Danio rerio cdk1 (Cyclin-dependent kinase 1)

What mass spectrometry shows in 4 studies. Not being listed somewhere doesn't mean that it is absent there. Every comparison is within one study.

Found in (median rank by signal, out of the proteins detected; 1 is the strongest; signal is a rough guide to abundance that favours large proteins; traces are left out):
- PAC2 cells | no. 870 of 6400 (1 study)
- embryo | no. 1000 of 3800 (1 study)
- larval trunk | no. 1500 of 5700 (1 study)
- sperm | no. 2800 of 4700 (1 study)

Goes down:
- day 14 (stationary phase) vs day 8 (exponential phase), in zebrafish PAC2 embryonic cell line cultured cells: 2.3× (n=4)
- day 28 (late stationary phase) vs day 4 (early exponential phase), in zebrafish PAC2 embryonic cell line cultured cells: 5.8× (n=3)
- day 18 (early stationary phase) vs day 7 (mid-exponential phase), in zebrafish PAC2 embryonic cell line cultured cells: 4.8× (n=3)